## Arabidopsis thaliana MAK3 N-alpha-acetyltransferase MAK3

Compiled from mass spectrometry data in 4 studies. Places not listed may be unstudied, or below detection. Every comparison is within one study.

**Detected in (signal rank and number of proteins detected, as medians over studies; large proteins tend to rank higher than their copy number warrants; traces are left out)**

  seed [no. 3900 of 7800 (1 study)]
  seedling [no. 3700 of 5600 (2 studies, 3000 to 4400)]

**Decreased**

  Arabidopsis thaliana plants | nitrogen starvation vs control with nitrogen, in atg7 knockout | quantified only in atg7 control (n=4)